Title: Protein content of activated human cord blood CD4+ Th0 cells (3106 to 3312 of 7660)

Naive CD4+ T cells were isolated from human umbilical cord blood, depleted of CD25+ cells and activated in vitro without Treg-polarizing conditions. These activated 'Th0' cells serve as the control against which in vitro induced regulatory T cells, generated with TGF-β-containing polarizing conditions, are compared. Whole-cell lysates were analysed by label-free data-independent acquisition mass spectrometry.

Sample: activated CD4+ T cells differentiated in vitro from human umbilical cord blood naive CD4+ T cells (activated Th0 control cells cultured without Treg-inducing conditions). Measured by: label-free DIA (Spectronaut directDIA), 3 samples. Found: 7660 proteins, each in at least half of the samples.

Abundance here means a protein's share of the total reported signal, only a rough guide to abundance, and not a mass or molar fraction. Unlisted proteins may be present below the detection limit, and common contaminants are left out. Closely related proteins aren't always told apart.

rank	gene	amount (ppm)
3106	HMGN1	17
3107	DTX3L	17
3108	PTGFRN	17
3109	DEF6	17
3110	ITSN2	17
3111	SP140	17
3112	OS9	17
3113	NCAPG	17
3114	TRIM27	17
3115	CHCHD4	17
3116	USP5	17
3117	RRAS	17
3118	ARL2	17
3119	NKTR	17
3120	NENF	17
3121	BTAF1	17
3122	DUSP11	17
3123	TMEM128	17
3124	PSMD5	17
3125	MSI2	17
3126	YTHDF2	17
3127	AP2A2	17
3128	SMAP2	17
3129	PPM1G	17
3130	ZC3H4	17
3131	PPM1D	17
3132	SEC31A	16
3133	PSMD4	16
3134	LSM5	16
3135	RAB13	16
3136	ASCC2	16
3137	CETN3	16
3138	SORL1	16
3139	WDR55	16
3140	IPO4	16
3141	CCDC127	16
3142	ASAH1	16
3143	LRPAP1	16
3144	WASF2	16
3145	PCCA	16
3146	RAB30	16
3147	TMEM11	16
3148	RAI1	16
3149	CYTH1	16
3150	COASY	16
3151	SDF4	16
3152	GTPBP8	16
3153	BRWD3	16
3154	MBP	16
3155	ORAI1	16
3156	SDE2	16
3157	COQ5	16
3158	MICOS13	16
3159	TPP2	16
3160	SNX1	16
3161	CCNK	16
3162	IDH1	16
3163	TAF12	16
3164	PCLAF	16
3165	USP14	16
3166	MPV17L2	16
3167	FARS2	16
3168	OXSM	16
3169	CTSS	16
3170	AKR7A2	16
3171	AKAP1	16
3172	DNAJC5	16
3173	BEND3	16
3174	RBM26	16
3175	REL	16
3176	PEX6	16
3177	SIRT6	16
3178	PDP1	16
3179	DNAJC15	16
3180	AP3D1	16
3181	PXMP2	16
3182	RFX2	16
3183	SNX3	16
3184	SLC67A1	16
3185	DDX20	16
3186	INO80	16
3187	TRPV2	16
3188	ZMYM4	16
3189	PCNT	16
3190	SLC27A2	16
3191	HACD4	16
3192	ARG2	16
3193	NEDD8	16
3194	ENPP4	16
3195	IST1	16
3196	PYM1	16
3197	LRBA	16
3198	GNL3L	16
3199	ZFC3H1	16
3200	JPT2	16
3201	DNAJB14	16
3202	DPP7	16
3203	GPR180	16
3204	SNTB2	16
3205	MAZ	16
3206	SLC66A3	16
3207	BCAT1	16
3208	CUX1	16
3209	MUL1	16
3210	CLP1	16
3211	ZYX	16
3212	PPP2R2A	16
3213	FAM111B	16
3214	VRK2	16
3215	PGS1	16
3216	TMEM161A	16
3217	TPT1	16
3218	CUTA	16
3219	CMPK1	16
3220	BCKDHB	16
3221	STK11IP	16
3222	NCOR1	15
3223	CEP170	15
3224	ISCA2	15
3225	CLN6	15
3226	ARHGAP11A	15
3227	MRS2	15
3228	RPP25L	15
3229	ATP6V1H	15
3230	NT5C3A	15
3231	CDK13	15
3232	VMA22	15
3233	DHX35	15
3234	ALKBH5	15
3235	CORO7	15
3236	PRKACA	15
3237	UBR4	15
3238	UBQLN4	15
3239	TMSB4X	15
3240	TMEM186	15
3241	GTF2B	15
3242	LIX1L	15
3243	PAK2	15
3244	GPX4	15
3245	MOV10	15
3246	PCCB	15
3247	ATXN10	15
3248	SMN1	15
3249	SYTL1	15
3250	CARM1	15
3251	MIOS	15
3252	TAF3	15
3253	KANSL1	15
3254	SH3BGRL	15
3255	KMT2B	15
3256	C1orf52	15
3257	VASP	15
3258	MAU2	15
3259	PRKD2	15
3260	PFKM	15
3261	HINT1	15
3262	RNF169	15
3263	SLMAP	15
3264	SPG7	15
3265	PTPN7	15
3266	HSD17B7	15
3267	LTA4H	15
3268	TMEM38B	15
3269	CCNY	15
3270	WRAP53	15
3271	KAT8	15
3272	TIMELESS	15
3273	UXS1	15
3274	FAM32A	15
3275	UBE2L6	15
3276	STK10	15
3277	CLTB	15
3278	TYK2	15
3279	REEP4	15
3280	IRAG2	15
3281	SLC25A16	15
3282	DNTTIP1	15
3283	PLPBP	15
3284	OMA1	15
3285	UBXN1	15
3286	SP3	15
3287	GSPT1	15
3288	VPS4A	15
3289	LPCAT2	15
3290	HNRNPLL	15
3291	KIF18B	15
3292	DNAJC2	15
3293	CDYL	15
3294	POMGNT2	15
3295	ATP1B1	15
3296	RETREG2	15
3297	TMEM63A	15
3298	WARS2	15
3299	CNOT2	15
3300	RHBDD1	15
3301	CUL1	15
3302	RNF5	15
3303	TAF1	15
3304	TOMM40L	15
3305	SMIM26	15
3306	KDM2B	15
3307	ZNF362	15
3308	DAGLB	15
3309	EHHADH	14
3310	RASSF5	14
3311	UBE2J2	14
3312	LIPA	14